Title: nudJ (Phosphatase NudJ) in Pseudomonas putida

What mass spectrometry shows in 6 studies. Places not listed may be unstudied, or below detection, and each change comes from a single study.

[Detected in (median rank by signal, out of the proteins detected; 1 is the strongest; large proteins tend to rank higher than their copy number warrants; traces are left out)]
* cultured cells	#1100 of 2600 (5 studies, 150 to 1600)

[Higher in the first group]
* CRISPRi PP_0368+PP_0751+PP_0812 vs control strain, in Pseudomonas putida KT2440 CRISPRi strains engineered for isoprenol production: 2.2× (n=3)
* CRISPRi PP_0368+PP_0751+PP_0813 vs control strain, in Pseudomonas putida KT2440 CRISPRi strains engineered for isoprenol production: 2.8× (n=3)
* CRISPRi PP_0368+PP_0751+PP_4189 vs control strain, in Pseudomonas putida KT2440 CRISPRi strains engineered for isoprenol production: 2.7× (n=3)
* CRISPRi PP_0368+PP_0812+PP_0814 vs control strain, in Pseudomonas putida KT2440 CRISPRi strains engineered for isoprenol production: 2.2× (n=3); this study has 2 more such comparisons
* acetate vs glucose as sole carbon source, in rhamnolipid-producing Pseudomonas putida JAG1 (KT2440 derivative) cells grown in M9 mineral medium: 1.9× (n=5)

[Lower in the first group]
* 50 uM PQQ vs DMSO, start-phase culture, in Pseudomonas putida KT2440 cells: 1.8× (n=4)